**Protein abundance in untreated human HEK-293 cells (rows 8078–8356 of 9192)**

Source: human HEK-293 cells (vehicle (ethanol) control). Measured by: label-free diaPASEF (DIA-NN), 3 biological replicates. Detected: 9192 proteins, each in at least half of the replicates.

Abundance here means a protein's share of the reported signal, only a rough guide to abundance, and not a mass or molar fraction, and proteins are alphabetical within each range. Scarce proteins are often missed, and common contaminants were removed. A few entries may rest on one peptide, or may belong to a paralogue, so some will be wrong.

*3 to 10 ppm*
symbol	accession	description
ABCA2	Q9BZC7	ATP-binding cassette sub-family A member 2
ABCB8	Q9NUT2	Mitochondrial potassium channel ATP-binding subunit
ABCD1	P33897	ATP-binding cassette sub-family D member 1
ACVR2A	P27037	Activin receptor type-2A
ADAT1	Q9BUB4	tRNA-specific adenosine deaminase 1
ADCY6	O43306	Adenylate cyclase type 6
ADCY9	O60503	Adenylate cyclase type 9
ADGRL3	Q9HAR2	Adhesion G protein-coupled receptor L3
AHI1	Q8N157	Jouberin
ALKBH7	Q9BT30	Alpha-ketoglutarate-dependent dioxygenase alkB homolog 7, mitochondrial
ALOX5	P09917	Polyunsaturated fatty acid 5-lipoxygenase
AMER1	Q5JTC6	APC membrane recruitment protein 1
AP1AR	Q63HQ0	AP-1 complex-associated regulatory protein
ARHGAP27	Q6ZUM4	Rho GTPase-activating protein 27
ARMCX5	Q6P1M9	Armadillo repeat-containing X-linked protein 5
ARNT2	Q9HBZ2	Aryl hydrocarbon receptor nuclear translocator 2
ASH1L	Q9NR48	Histone-lysine N-methyltransferase ASH1L
ATAT1	Q5SQI0	Alpha-tubulin N-acetyltransferase 1
ATP5IF1	Q9UII2	ATPase inhibitor, mitochondrial
ATXN7L3	Q14CW9	Ataxin-7-like protein 3
B3GALNT1	O75752	UDP-GalNAc:beta-1,3-N-acetylgalactosaminyltransferase 1
B3GNTL1	Q67FW5	Queuosine-tRNA galactosyltransferase
B4GALT2	O60909	Beta-1,4-galactosyltransferase 2
BBS10	Q8TAM1	BBSome complex assembly protein BBS10
BBS9	Q3SYG4	Protein PTHB1
BCAS4	Q8TDM0	Breast carcinoma-amplified sequence 4
BNIP3	Q12983	BCL2/adenovirus E1B 19 kDa protein-interacting protein 3
BRF2	Q9HAW0	Transcription factor IIIB 50 kDa subunit
BTBD1	Q9H0C5	BTB/POZ domain-containing protein 1
C1orf50	Q9BV19	Uncharacterized protein C1orf50
C2CD2L	O14523	Phospholipid transfer protein C2CD2L
C9orf85	Q96MD7	Uncharacterized protein C9orf85
CACNA2D2	Q9NY47	Voltage-dependent calcium channel subunit alpha-2/delta-2
CASP10	Q92851	Caspase-10
CCDC102A	Q96A19	Coiled-coil domain-containing protein 102A
CCNE1	P24864	G1/S-specific cyclin-E1
CDAN1	Q8IWY9	Codanin-1
CDC42EP3	Q9UKI2	Cdc42 effector protein 3
CDC42SE2	Q9NRR3	CDC42 small effector protein 2
CDH23	Q9H251	Cadherin-23
CDPF1	Q6NVV7	Cysteine-rich DPF motif domain-containing protein 1
CENPS	Q8N2Z9	Centromere protein S
CEP120	Q8N960	Centrosomal protein of 120 kDa
CEP162	Q5TB80	Centrosomal protein of 162 kDa
CEP68	Q76N32	Centrosomal protein of 68 kDa
CEP89	Q96ST8	Centrosomal protein of 89 kDa
CGNL1	Q0VF96	Cingulin-like protein 1
CHPT1	Q8WUD6	Cholinephosphotransferase 1
CHST11	Q9NPF2	Carbohydrate sulfotransferase 11
CNK3/IPCEF1	G9CGD6	CNK3/IPCEF1 fusion protein
CNNM2	Q9H8M5	Metal transporter CNNM2
CNTRL	Q7Z7A1	Centriolin
COL13A1	Q5TAT6	Collagen alpha-1(XIII) chain
COL4A1	P02462	Collagen alpha-1(IV) chain
CRAMP1	Q96RY5	Protein cramped-like
CSPG5	O95196	Chondroitin sulfate proteoglycan 5
CSTPP1	Q9H6J7	Centriolar satellite-associated tubulin polyglutamylase complex regulator 1
CXCR4	P61073	C-X-C chemokine receptor type 4
CYB5D2	Q8WUJ1	Neuferricin
CYP2J2	P51589	Cytochrome P450 2J2
CYRIA	Q9H0Q0	CYFIP-related Rac1 interactor A
CYTH2	Q99418	Cytohesin-2
DBF4	Q9UBU7	Protein DBF4 homolog A
DCUN1D3	Q8IWE4	DCN1-like protein 3
DENND1A	Q8TEH3	DENN domain-containing protein 1A
DENND5A	Q6IQ26	DENN domain-containing protein 5A
DIXDC1	Q155Q3	Dixin
DONSON	Q9NYP3	Protein downstream neighbor of Son
DPY19L3	Q6ZPD9	Protein C-mannosyl-transferase DPY19L3
DVL1	O14640	Segment polarity protein dishevelled homolog DVL-1
EMILIN3	Q9NT22	EMILIN-3
EOLA1/EOLA2	Q8TE69	Protein EOLA1
EP400P1	Q6ZTU2	Putative EP400-like protein
ETNK2	Q9NVF9	Ethanolamine kinase 2
FAAP100	Q0VG06	Fanconi anemia core complex-associated protein 100
FAM110B	Q8TC76	Protein FAM110B
FAM76A	Q8TAV0	Protein FAM76A
FANCF	Q9NPI8	Fanconi anemia group F protein
FBXL17	Q9UF56	F-box/LRR-repeat protein 17
FBXO33	Q7Z6M2	F-box only protein 33
FEM1A	Q9BSK4	Protein fem-1 homolog A
FGD4	Q96M96	FYVE, RhoGEF and PH domain-containing protein 4
FGFR2	P21802	Fibroblast growth factor receptor 2
FHIP1A	Q05DH4	FHF complex subunit HOOK-interacting protein 1A
FIZ1	Q96SL8	Flt3-interacting zinc finger protein 1
FKRP	Q9H9S5	Ribitol 5-phosphate transferase FKRP
FZD7	O75084	Frizzled-7
GALNT12	Q8IXK2	Polypeptide N-acetylgalactosaminyltransferase 12
GBA2	Q9HCG7	Non-lysosomal glucosylceramidase
GK2	Q14410	Glycerol kinase 2
GLI2	P10070	Zinc finger protein GLI2
GORAB	Q5T7V8	RAB6-interacting golgin
GPR155	Q7Z3F1	Lysosomal cholesterol signaling protein
GTF2IRD1	Q9UHL9	General transcription factor II-I repeat domain-containing protein 1
HERC3	Q15034	Probable E3 ubiquitin-protein ligase HERC3
HGSNAT	Q68CP4	Heparan-alpha-glucosaminide N-acetyltransferase
HOXA3	O43365	Homeobox protein Hox-A3
HOXC6	P09630	Homeobox protein Hox-C6
HSPBAP1	Q96EW2	HSPB1-associated protein 1
HYKK	A2RU49	Hydroxylysine kinase
ICA1L	Q8NDH6	Islet cell autoantigen 1-like protein
ICAM1	P05362	Intercellular adhesion molecule 1
INO80B	Q9C086	INO80 complex subunit B
INPP4B	O15327	Inositol polyphosphate 4-phosphatase type II
JAZF1	Q86VZ6	Juxtaposed with another zinc finger protein 1
KANK1	Q14678	KN motif and ankyrin repeat domain-containing protein 1
KIF13A	Q9H1H9	Kinesin-like protein KIF13A
KLHL20	Q9Y2M5	Kelch-like protein 20
KLHL9	Q9P2J3	Kelch-like protein 9
L1RE1	Q9UN81	LINE-1 retrotransposable element ORF1 protein
LAGE3	Q14657	EKC/KEOPS complex subunit LAGE3
LAMA4	Q16363	Laminin subunit alpha-4
LDHC	P07864	L-lactate dehydrogenase C chain
LDLR	P01130	Low-density lipoprotein receptor
LIMK1	P53667	LIM domain kinase 1
LIPT1	Q9Y234	Lipoyl amidotransferase LIPT1, mitochondrial
LMOD1	P29536	Leiomodin-1
LRIG1	Q96JA1	Leucine-rich repeats and immunoglobulin-like domains protein 1
LRP11	Q86VZ4	Low-density lipoprotein receptor-related protein 11
LRRC4B	Q9NT99	Leucine-rich repeat-containing protein 4B
LRRC58	Q96CX6	Leucine-rich repeat-containing protein 58
LTO1	Q8WV07	Protein LTO1 homolog
LZTS1	Q9Y250	Leucine zipper putative tumor suppressor 1
MAP1A	P78559	Microtubule-associated protein 1A
MED13L	Q71F56	Mediator of RNA polymerase II transcription subunit 13-like
MED31	Q9Y3C7	Mediator of RNA polymerase II transcription subunit 31
MEF2C	Q06413	Myocyte-specific enhancer factor 2C
MEX3D	Q86XN8	RNA-binding protein MEX3D
MGST1	P10620	Microsomal glutathione S-transferase 1
MIB2	Q96AX9	E3 ubiquitin-protein ligase MIB2
MIER2	Q8N344	Mesoderm induction early response protein 2
MIGA1	Q8NAN2	Mitoguardin 1
MKNK2	Q9HBH9	MAP kinase-interacting serine/threonine-protein kinase 2
MMAA	Q8IVH4	Methylmalonic aciduria type A protein, mitochondrial
MMEL1	Q495T6	Membrane metallo-endopeptidase-like 1
MTERF1	Q99551	Transcription termination factor 1, mitochondrial
MTHFSD	Q2M296	Methenyltetrahydrofolate synthase domain-containing protein
MTMR4	Q9NYA4	Phosphatidylinositol-3,5-bisphosphate 3-phosphatase MTMR4
MTRFR	Q9H3J6	Mitochondrial translation release factor in rescue
NAT1	P18440	Arylamine N-acetyltransferase 1
NELL2	Q99435	Protein kinase C-binding protein NELL2
NHS	Q6T4R5	Actin remodeling regulator NHS
NIPAL1	Q6NVV3	Magnesium transporter NIPA3
NKX2-5	P52952	Homeobox protein Nkx-2.5
NPRL2	Q8WTW4	GATOR1 complex protein NPRL2
NRP1	O14786	Neuropilin-1
NUDT18	Q6ZVK8	8-oxo-dGDP phosphatase NUDT18
PDE9A	O76083	High affinity cGMP-specific 3',5'-cyclic phosphodiesterase 9A
PDIK1L	Q8N165	Serine/threonine-protein kinase PDIK1L
PET117	Q6UWS5	Protein PET117 homolog, mitochondrial
PEX11A	O75192	Peroxisomal membrane protein 11A
PEX11G	Q96HA9	Peroxisomal membrane protein 11C
PGAP1	Q75T13	GPI inositol-deacylase
PHF19	Q5T6S3	PHD finger protein 19
PIGN	O95427	GPI ethanolamine phosphate transferase 1
PIK3AP1	Q6ZUJ8	Phosphoinositide 3-kinase adapter protein 1
PIK3CB	P42338	Phosphatidylinositol 4,5-bisphosphate 3-kinase catalytic subunit beta isoform
PLEKHA2	Q9HB19	Pleckstrin homology domain-containing family A member 2
PLEKHA3	Q9HB20	Pleckstrin homology domain-containing family A member 3
PLEKHG1	Q9ULL1	Pleckstrin homology domain-containing family G member 1
PPP1R3E	Q9H7J1	Protein phosphatase 1 regulatory subunit 3E
PRADC1	Q9BSG0	Protease-associated domain-containing protein 1
PRKCH	P24723	Protein kinase C eta type
PRR14	Q9BWN1	Proline-rich protein 14
PRR36	Q9H6K5	Proline-rich protein 36
PSEN2	P49810	Presenilin-2
PTPN18	Q99952	Tyrosine-protein phosphatase non-receptor type 18
RAB36	O95755	Ras-related protein Rab-36
RAB9B	Q9NP90	Ras-related protein Rab-9B
RASSF2	P50749	Ras association domain-containing protein 2
RASSF8	Q8NHQ8	Ras association domain-containing protein 8
RBL2	Q08999	Retinoblastoma-like protein 2
RBM18	Q96H35	Probable RNA-binding protein 18
RBM41	Q96IZ5	RNA-binding protein 41
RBPMS2	Q6ZRY4	RNA-binding protein with multiple splicing 2
REEP1	Q9H902	Receptor expression-enhancing protein 1
REXO1	Q8N1G1	RNA exonuclease 1 homolog
RGS19	P49795	Regulator of G-protein signaling 19
RILPL2	Q969X0	RILP-like protein 2
RIMS4	Q9H426	Regulating synaptic membrane exocytosis protein 4
RNF10	Q8N5U6	E3 ubiquitin-protein ligase RNF10
RNF150	Q9ULK6	RING finger protein 150
RPS6KC1	Q96S38	Ribosomal protein S6 kinase delta-1
RSPRY1	Q96DX4	RING finger and SPRY domain-containing protein 1
RTKN	Q9BST9	Rhotekin
RYBP	Q8N488	RING1 and YY1-binding protein
SBNO2	Q9Y2G9	Protein strawberry notch homolog 2
SCARA3	Q6AZY7	Scavenger receptor class A member 3
SDCCAG8	Q86SQ7	Serologically defined colon cancer antigen 8
SDK1	Q7Z5N4	Protein sidekick-1
SEC14L1	Q92503	SEC14-like protein 1
SEMA6B	Q9H3T3	Semaphorin-6B
SFMBT1	Q9UHJ3	Scm-like with four MBT domains protein 1
SGSM3	Q96HU1	Small G protein signaling modulator 3
SIPA1L1	O43166	Signal-induced proliferation-associated 1-like protein 1
SIX3	O95343	Homeobox protein SIX3
SIX5	Q8N196	Homeobox protein SIX5
SKI	P12755	Ski oncogene
SLC29A2	Q14542	Equilibrative nucleoside transporter 2
SLC2A13	Q96QE2	Proton myo-inositol cotransporter
SLC2A6	Q9UGQ3	Solute carrier family 2, facilitated glucose transporter member 6
SLC35A1	P78382	CMP-sialic acid transporter
SLC43A2	Q8N370	Large neutral amino acids transporter small subunit 4
SLC52A2/SLC52A1	Q9HAB3	Solute carrier family 52, riboflavin transporter, member 2
SLF2	Q8IX21	SMC5-SMC6 complex localization factor protein 2
SMAD9	O15198	Mothers against decapentaplegic homolog 9
SNTA1	Q13424	Alpha-1-syntrophin
ST3GAL1	Q11201	CMP-N-acetylneuraminate-beta-galactosamide-alpha-2,3-sialyltransferase 1
ST6GALNAC3	Q8NDV1	Alpha-N-acetylgalactosaminide alpha-2,6-sialyltransferase 3
SUCO	Q9UBS9	SUN domain-containing ossification factor
SUMF1	Q8NBK3	Formylglycine-generating enzyme
SUV39H1	O43463	Histone-lysine N-methyltransferase SUV39H1
SWSAP1	Q6NVH7	ATPase SWSAP1
SYTL5	Q8TDW5	Synaptotagmin-like protein 5
TBC1D25	Q3MII6	TBC1 domain family member 25
TBCCD1	Q9NVR7	TBCC domain-containing protein 1
TEN1	Q86WV5	CST complex subunit TEN1
TET2	Q6N021	Methylcytosine dioxygenase TET2
TFDP2	Q14188	Transcription factor Dp-2
TFDP3	Q5H9I0	Transcription factor Dp family member 3
TGDS	O95455	dTDP-D-glucose 4,6-dehydratase
THAP1	Q9NVV9	THAP domain-containing protein 1
THAP10	Q9P2Z0	THAP domain-containing protein 10
THUMPD2	Q9BTF0	U6 snRNA (guanine-N(2))-methyltransferase THUMPD2
TM2D1	Q9BX74	TM2 domain-containing protein 1
TMBIM1	Q969X1	Protein lifeguard 3
TMCO6	Q96DC7	Transmembrane and coiled-coil domain-containing protein 6
TMEM129	A0AVI4	E3 ubiquitin-protein ligase TM129
TMEM248	Q9NWD8	Transmembrane protein 248
TMEM39B	Q9GZU3	Transmembrane protein 39B
TNC	P24821	Tenascin
TNFAIP1	Q13829	BTB/POZ domain-containing adapter for CUL3-mediated RhoA degradation protein 2
TNK2	Q07912	Activated CDC42 kinase 1
TOPORS	Q9NS56	E3 ubiquitin-protein ligase Topors
TP53I3	Q53FA7	Quinone oxidoreductase PIG3
TPGS2	Q68CL5	Tubulin polyglutamylase complex subunit 2
TRAPPC14	Q8WVR3	Trafficking protein particle complex subunit 14
TRERF1	Q96PN7	Transcriptional-regulating factor 1
TRIM68	Q6AZZ1	E3 ubiquitin-protein ligase TRIM68
TRMT61B	Q9BVS5	tRNA (adenine(58)-N(1))-methyltransferase, mitochondrial
TSPAN14	Q8NG11	Tetraspanin-14
TTC3	P53804	E3 ubiquitin-protein ligase TTC3
TTC7A	Q9ULT0	Tetratricopeptide repeat protein 7A
TUB	P50607	Tubby protein homolog
TULP4	Q9NRJ4	Tubby-related protein 4
TUSC2	O75896	Tumor suppressor candidate 2
TYW5	A2RUC4	tRNA wybutosine-synthesizing protein 5
UBE2L6	O14933	Ubiquitin/ISG15-conjugating enzyme E2 L6
UBXN2B	Q14CS0	UBX domain-containing protein 2B
ULBP1	Q9BZM6	UL16-binding protein 1
UMAD1	C9J7I0	UBAP1-MVB12-associated (UMA)-domain containing protein 1
USP20	Q9Y2K6	Ubiquitin carboxyl-terminal hydrolase 20
WDR25	Q64LD2	WD repeat-containing protein 25
WHRN	Q9P202	Whirlin
WIPF3	A6NGB9	WAS/WASL-interacting protein family member 3
WSB1	Q9Y6I7	WD repeat and SOCS box-containing protein 1
YY1AP1	Q9H869	YY1-associated protein 1
ZBED5	Q49AG3	Zinc finger BED domain-containing protein 5
ZBTB1	Q9Y2K1	Zinc finger and BTB domain-containing protein 1
ZBTB39	O15060	Zinc finger and BTB domain-containing protein 39
ZC3H10	Q96K80	Zinc finger CCCH domain-containing protein 10
ZFP30	Q9Y2G7	Zinc finger protein 30 homolog
ZFPM1	Q8IX07	Zinc finger protein ZFPM1
ZHX3	Q9H4I2	Zinc fingers and homeoboxes protein 3
ZNF16	P17020	Zinc finger protein 16
ZNF264	O43296	Zinc finger protein 264
ZNF275	Q9NSD4	Zinc finger protein 275
ZNF430	Q9H8G1	Zinc finger protein 430
ZNF526	Q8TF50	Zinc finger protein 526
ZNF562	Q6V9R5	Zinc finger protein 562
ZNF566	Q969W8	Zinc finger protein 566
ZNF595	Q8IYB9	Zinc finger protein 595
ZNF624	Q9P2J8	Zinc finger protein 624
ZNF649	Q9BS31	Zinc finger protein 649
ZNF70	Q9UC06	Zinc finger protein 70
ZNF71	Q9NQZ8	Endothelial zinc finger protein induced by tumor necrosis factor alpha
ZNF711	Q9Y462	Zinc finger protein 711
ZNF736	B4DX44	Zinc finger protein 736
ZNF777	Q9ULD5	Zinc finger protein 777